# ZMO0037 – PTS IIA-like nitrogen-regulatory protein PtsN in Zymomonas mobilis

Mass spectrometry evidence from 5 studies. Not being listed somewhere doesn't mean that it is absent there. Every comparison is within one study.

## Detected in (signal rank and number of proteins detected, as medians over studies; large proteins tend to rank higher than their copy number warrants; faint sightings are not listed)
- cultured cells  #940 of 1600 (3 studies, 900 to 980)

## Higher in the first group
- oxygen exposure for 30 min vs anaerobic time zero [Zymomonas mobilis ZM4 cultures in minimal glucose medium]: 1.5× (n=3)
- oxygen exposure for 60 min vs anaerobic time zero [Zymomonas mobilis ZM4 cultures in minimal glucose medium]: 1.7× (n=3)
- oxygen exposure for 120 min vs anaerobic time zero [Zymomonas mobilis ZM4 cultures in minimal glucose medium]: 2× (n=3)
- cellobiose-adapted growth vs glucose growth [cell pellets of Zymomonas mobilis ZM4 expressing Caulobacter crescentus glycosyl hydrolase GH3]: 1.5× (n=3)
- cellobiose-adapted growth vs glucose growth [extracellular fraction (culture supernatant) of Zymomonas mobilis ZM4 expressing Caulobacter crescentus glycosyl hydrolase GH3]: 2.1× (n=3)
- sucrose-adapted growth vs glucose growth [extracellular fraction (culture supernatant) of Zymomonas mobilis ZM4 expressing Caulobacter crescentus glycosyl hydrolase GH3]: 1.6× (n=3)
- aerobic vs anaerobic growth, rich medium, growth phase [Zymomonas mobilis ZM4 cells grown in rich medium with glucose]: 3.2× (n=3)
- aerobic vs anaerobic growth, rich medium, stationary phase [Zymomonas mobilis ZM4 cells grown in rich medium with glucose]: 4.5× (n=3)
- 6 h vs first sample during ammonium-limited shift to N2 fixation [anaerobic minimal-medium cultures of Zymomonas mobilis ZM4 grown on glucose]: 3.4× (n=3)
- 50% hydrolysate vs minimal medium [Zymomonas mobilis ZM4 cultures grown anaerobically]: 1.5× (n=3)
- 100% hydrolysate vs minimal medium [Zymomonas mobilis ZM4 cultures grown anaerobically]: 2.8× (n=3)
- 0.15 M isobutanol vs untreated minimal medium [Zymomonas mobilis ZM4 cultures grown anaerobically]: 1.7× (n=4)